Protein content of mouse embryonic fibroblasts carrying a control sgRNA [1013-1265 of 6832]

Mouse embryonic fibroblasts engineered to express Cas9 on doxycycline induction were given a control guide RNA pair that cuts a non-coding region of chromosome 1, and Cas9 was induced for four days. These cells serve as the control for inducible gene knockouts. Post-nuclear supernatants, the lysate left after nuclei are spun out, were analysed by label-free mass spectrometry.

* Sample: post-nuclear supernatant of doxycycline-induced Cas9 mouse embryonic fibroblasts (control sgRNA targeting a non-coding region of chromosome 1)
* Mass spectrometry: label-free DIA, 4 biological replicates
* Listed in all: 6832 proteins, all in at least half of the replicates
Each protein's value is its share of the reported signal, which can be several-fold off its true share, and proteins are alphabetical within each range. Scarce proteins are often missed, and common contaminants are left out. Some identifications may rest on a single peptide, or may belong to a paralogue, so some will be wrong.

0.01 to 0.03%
* Aacs Acetoacetyl-CoA synthetase
* Acaa2 3-ketoacyl-CoA thiolase, mitochondrial
* Acaca Acetyl-CoA carboxylase 1
* Acad9 Complex I assembly factor ACAD9, mitochondrial
* Adh7 All-trans-retinol dehydrogenase [NAD(+)] ADH7
* Adrm1 Proteasomal ubiquitin receptor ADRM1
* Adss2 Adenylosuccinate synthetase isozyme 2
* Alg5 Dolichyl-phosphate beta-glucosyltransferase
* Ankle2 Ankyrin repeat and LEM domain-containing protein 2
* Anln Anillin
* Ap2s1 AP-2 complex subunit sigma
* Apmap Adipocyte plasma membrane-associated protein
* Arf6 ADP-ribosylation factor 6
* Arl1 ADP-ribosylation factor-like protein 1
* Arpc5 Actin-related protein 2/3 complex subunit 5
* Asph Aspartyl/asparaginyl beta-hydroxylase
* Atad3a ATPase family AAA domain-containing protein 3A
* Atp2b1 Plasma membrane calcium-transporting ATPase 1
* Atp5mk ATP synthase F(0) complex subunit k, mitochondrial
* Atp6v1b2 V-type proton ATPase subunit B, brain isoform
* Atp6v1e1 V-type proton ATPase subunit E 1
* Atxn10 Ataxin-10
* Bag6 Large proline-rich protein BAG6
* Bcap31 B-cell receptor-associated protein 31
* Brcc3 Lys-63-specific deubiquitinase BRCC36
* Camk2d Calcium/calmodulin-dependent protein kinase type II subunit delta
* Capns1 Calpain small subunit 1
* Casp3 Caspase-3
* Cast Calpastatin
* Cat Catalase
* Cavin2 Caveolae-associated protein 2
* Ccdc137 Coiled-coil domain-containing protein 137
* Cdc5l Cell division cycle 5-like protein
* Cdc73 Parafibromin
* Cdk11b Cyclin-dependent kinase 11B
* Cdk4 Cyclin-dependent kinase 4
* Celf1 CUGBP Elav-like family member 1
* Cept1 Choline/ethanolaminephosphotransferase 1
* Cfdp1 Craniofacial development protein 1
* Cfl2 Cofilin-2
* Chchd2 Coiled-coil-helix-coiled-coil-helix domain-containing protein 2
* Chmp4b Charged multivesicular body protein 4b
* Ckap5 Cytoskeleton-associated protein 5
* Cnbp CCHC-type zinc finger nucleic acid binding protein
* Col4a1 Collagen alpha-1(IV) chain
* Col6a1 Collagen alpha-1(VI) chain
* Cope Coatomer subunit epsilon
* Cops3 COP9 signalosome complex subunit 3
* Cops7a COP9 signalosome complex subunit 7a
* Copz1 Coatomer subunit zeta-1
* Crabp2 Cellular retinoic acid-binding protein 2
* Ctbp2 C-terminal-binding protein 2
* Ctnna1 Catenin alpha-1
* Cul4a Cullin-4A
* Cyb5b Cytochrome b5 type B
* Cyp20a1 Cytochrome P450 20A1
* Dbi Acyl-CoA-binding protein
* Ddx42 ATP-dependent RNA helicase DDX42
* Dnajc8 DnaJ homolog subfamily C member 8
* Dnpep Aspartyl aminopeptidase
* Dpp3 Dipeptidyl peptidase 3
* Drg1 Developmentally-regulated GTP-binding protein 1
* Dync1i2 Cytoplasmic dynein 1 intermediate chain 2
* Dync1li1 Cytoplasmic dynein 1 light intermediate chain 1
* Dync1li2 Cytoplasmic dynein 1 light intermediate chain 2
* Dynll1 Dynein light chain 1, cytoplasmic
* Echs1 Enoyl-CoA hydratase, mitochondrial
* Edc4 Enhancer of mRNA-decapping protein 4
* Eif2b4 Translation initiation factor eIF2B subunit delta
* Eif2b5 Translation initiation factor eIF2B subunit epsilon
* Eif3m Eukaryotic translation initiation factor 3 subunit M
* Emc1 ER membrane protein complex subunit 1
* Epb41l3 Band 4.1-like protein 3
* Erp44 Endoplasmic reticulum resident protein 44
* Esyt1 Extended synaptotagmin-1
* Faf2 FAS-associated factor 2
* FAM120A Constitutive coactivator of PPAR-gamma-like protein 1
* Fam162a Protein FAM162A
* Fam98b Protein FAM98B
* Far1 Fatty acyl-CoA reductase 1
* Farp1 FERM, ARHGEF and pleckstrin domain-containing protein 1
* Fbl rRNA 2'-O-methyltransferase fibrillarin
* Fhl3 Four and a half LIM domains protein 3
* Fkbp3 Peptidyl-prolyl cis-trans isomerase FKBP3
* Fkbp9 Peptidyl-prolyl cis-trans isomerase FKBP9
* Ftl1 Ferritin light chain 1
* Fubp3 Far upstream element (FUSE) binding protein 3
* Get3 ATPase GET3
* Gfpt1 Glutamine--fructose-6-phosphate aminotransferase [isomerizing] 1
* Glg1 Golgi apparatus protein 1
* Gnas Guanine nucleotide-binding protein G(s) subunit alpha isoforms XLas
* Gns N-acetylglucosamine-6-sulfatase
* Grpel1 GrpE protein homolog 1, mitochondrial
* Gsr Glutathione reductase, mitochondrial
* Gss Glutathione synthetase
* Gusb Beta-glucuronidase
* Hells Lymphocyte-specific helicase
* Hspa14 Heat shock 70 kDa protein 14
* Ide Insulin-degrading enzyme
* Igf2r Cation-independent mannose-6-phosphate receptor
* Ilf2 Interleukin enhancer-binding factor 2
* Ilf3 Interleukin enhancer-binding factor 3
* Ilvbl 2-hydroxyacyl-CoA lyase 2
* Isyna1 Inositol-3-phosphate synthase 1
* Itga3 Integrin alpha-3
* Kctd12 BTB/POZ domain-containing protein KCTD12
* Ktn1 Kinectin
* Lamb2 Laminin subunit beta-2
* Lamc1 Laminin subunit gamma-1
* Lims1 LIM and senescent cell antigen-like-containing domain protein 1
* Lnpk Endoplasmic reticulum junction formation protein lunapark
* Lrrfip1 Leucine-rich repeat flightless-interacting protein 1
* Lsg1 Large subunit GTPase 1 homolog
* Lsm4 U6 snRNA-associated Sm-like protein LSm4
* Man2a1 Alpha-mannosidase 2
* Manf Mesencephalic astrocyte-derived neurotrophic factor
* Map1lc3a Microtubule-associated protein 1 light chain 3 alpha
* Map7d1 MAP7 domain-containing protein 1
* Mapk3 Mitogen-activated protein kinase 3
* Mbnl1 Muscleblind-like protein 1
* Me1 NADP-dependent malic enzyme
* Metap1 Methionine aminopeptidase 1
* Metap2 Methionine aminopeptidase 2
* Mmp14 Matrix metalloproteinase-14
* Mrpl12 Large ribosomal subunit protein bL12m
* Mrto4 mRNA turnover protein 4 homolog
* Msh6 DNA mismatch repair protein Msh6
* Nans N-acetylneuraminate-9-phosphate synthase
* Napa Alpha-soluble NSF attachment protein
* Ncapd2 Condensin complex subunit 1
* Ncapg Non-SMC condensin I complex, subunit G
* Ncaph Condensin complex subunit 2
* Ncln BOS complex subunit NCLN
* Ncstn Nicastrin
* Ndufa8 NADH dehydrogenase [ubiquinone] 1 alpha subcomplex subunit 8
* Ndufb11 NADH dehydrogenase [ubiquinone] 1 beta subcomplex subunit 11, mitochondrial
* Ndufb4 NADH dehydrogenase [ubiquinone] 1 beta subcomplex subunit 4
* Ndufs2 NADH dehydrogenase [ubiquinone] iron-sulfur protein 2, mitochondrial
* Ndufs7 NADH dehydrogenase [ubiquinone] iron-sulfur protein 7, mitochondrial
* Ndufv1 NADH dehydrogenase [ubiquinone] flavoprotein 1, mitochondrial
* Nedd8 Ubiquitin-like protein NEDD8
* Nnt NAD(P) transhydrogenase, mitochondrial
* Nob1 RNA-binding protein NOB1
* Nop58 Nucleolar protein 58
* Npc2 NPC intracellular cholesterol transporter 2
* Npepps Puromycin-sensitive aminopeptidase
* Nsf Vesicle-fusing ATPase
* Nudt5 ADP-sugar pyrophosphatase
* P10404 MLV-related proviral Env polyprotein
* Parva Alpha-parvin
* Pc Pyruvate carboxylase, mitochondrial
* Pdcd5 Programmed cell death protein 5
* Pes1 Pescadillo homolog
* Pfdn2 Prefoldin subunit 2
* Pgrmc2 Membrane-associated progesterone receptor component 2
* Phf5a PHD finger-like domain-containing protein 5A
* Pin1 Peptidyl-prolyl cis-trans isomerase NIMA-interacting 1
* Pitrm1 Presequence protease, mitochondrial
* Pop1 Processing of 1, ribonuclease P/MRP family, (S. cerevisiae)
* Ppil1 Peptidyl-prolyl cis-trans isomerase-like 1
* Prkacb cAMP-dependent protein kinase catalytic subunit beta
* Prp4k Serine/threonine-protein kinase PRP4 homolog
* Psap Prosaposin
* Pspc1 Paraspeckle component 1
* Ptpa Serine/threonine-protein phosphatase 2A activator
* Ptrh2 Peptidyl-tRNA hydrolase 2, mitochondrial
* Pygb Glycogen phosphorylase, brain form
* Rab21 Ras-related protein Rab-21
* Ranbp2 E3 SUMO-protein ligase RanBP2
* Ranbp3 Ran-binding protein 3
* Raver1 Ribonucleoprotein PTB-binding 1
* Rbm14 RNA-binding protein 14
* Rbms2 RNA-binding motif, single-stranded-interacting protein 2
* Rbx1 E3 ubiquitin-protein ligase RBX1
* Rcc1 Regulator of chromosome condensation
* Rer1 Protein RER1
* Rfc1 Replication factor C subunit 1
* Rfc2 Replication factor C subunit 2
* Rheb GTP-binding protein Rheb
* Rhoa Transforming protein RhoA
* RTRAF RNA transcription, translation and transport factor protein
* Runx2 Runt-related transcription factor 2
* Sart3 Spliceosome associated factor 3, U4/U6 recycling protein
* Scp2 Sterol carrier protein 2
* Sec24c SEC24 homolog C, COPII coat complex component
* Sfxn1 Sideroflexin-1
* Sgta Small glutamine-rich tetratricopeptide repeat-containing protein alpha
* Sh3bgrl Adapter Sh3bgrl
* Sh3gl1 Endophilin-A2
* Slc29a1 Equilibrative nucleoside transporter 1
* Smc1a Structural maintenance of chromosomes protein 1A
* Snrpb2 U2 small nuclear ribonucleoprotein B''
* Snu13 NHP2-like protein 1
* Snx2 Sorting nexin-2
* Sod2 Superoxide dismutase [Mn], mitochondrial
* Son Protein SON
* Spcs2 Signal peptidase complex subunit 2
* Spcs3 Signal peptidase complex subunit 3
* Sqor Sulfide:quinone oxidoreductase, mitochondrial
* Sri Sorcin
* Srp68 Signal recognition particle subunit SRP68
* Srp72 Signal recognition particle subunit SRP72
* Srsf5 Serine/arginine-rich splicing factor 5
* Stoml2 Stomatin-like protein 2, mitochondrial
* Stt3b Dolichyl-diphosphooligosaccharide--protein glycosyltransferase subunit STT3B
* Sun2 SUN domain-containing protein 2
* Supv3l1 ATP-dependent RNA helicase SUPV3L1, mitochondrial
* Tagln Transgelin
* Tfg TFG protein
* Tial1 Nucleolysin TIAR
* Timm13 Mitochondrial import inner membrane translocase subunit Tim13
* Tm9sf4 Transmembrane 9 superfamily member 4
* Tma7 Translation machinery-associated protein 7
* Tmem109 Voltage-gated monoatomic cation channel TMEM109
* Tnks1bp1 182 kDa tankyrase-1-binding protein
* Tns3 Tensin-3
* Tomm40 Mitochondrial import receptor subunit TOM40 homolog
* Top2a DNA topoisomerase 2-alpha
* Tpd52l2 Tumor protein D54
* Tra2b Transformer-2 protein homolog beta
* Tsn Translin
* Tsr1 Pre-rRNA-processing protein TSR1 homolog
* Uap1l1 UDP-N-acetylhexosamine pyrophosphorylase-like protein 1
* Ube2l3 Ubiquitin-conjugating enzyme E2 L3
* Ubtf Nucleolar transcription factor 1
* Ubxn1 UBX domain-containing protein 1
* Uqcr10 Cytochrome b-c1 complex subunit 9
* Uqcrb Cytochrome b-c1 complex subunit 7
* Uqcrq Cytochrome b-c1 complex subunit 8
* Uso1 General vesicular transport factor p115
* Vasp Vasodilator-stimulated phosphoprotein
* Vta1 Vacuolar protein sorting-associated protein VTA1 homolog
* Wars1 Tryptophan--tRNA ligase, cytoplasmic
* Xpo5 Exportin-5
* Xrn2 5'-3' exoribonuclease 2
* Ythdf3 YTH domain-containing family protein 3
* Zc2hc1a Zinc finger C2HC domain-containing protein 1A
* Zmpste24 CAAX prenyl protease 1 homolog

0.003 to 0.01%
* Actl6a Actin-like protein 6A
* Cox5a Cytochrome c oxidase subunit 5A, mitochondrial
* Csnk2b Casein kinase II subunit beta
* Dclk1 Serine/threonine-protein kinase DCLK1
* Fip1l1 Pre-mRNA 3'-end-processing factor FIP1
* Klhdc4 Kelch domain-containing protein 4
* Mov10 Putative helicase MOV-10
* Ndufc2 NADH dehydrogenase [ubiquinone] 1 subunit C2
* Nt5dc2 5'-nucleotidase domain containing 2
* Pmm2 Phosphomannomutase 2
* Rsl1d1 Ribosomal L1 domain-containing protein 1
* Sart1 U4/U6.U5 tri-snRNP-associated protein 1
* Tomm20 Mitochondrial import receptor subunit TOM20 homolog
* Uchl5 Ubiquitin carboxyl-terminal hydrolase isozyme L5
* Usp9x Ubiquitin carboxyl-terminal hydrolase 9X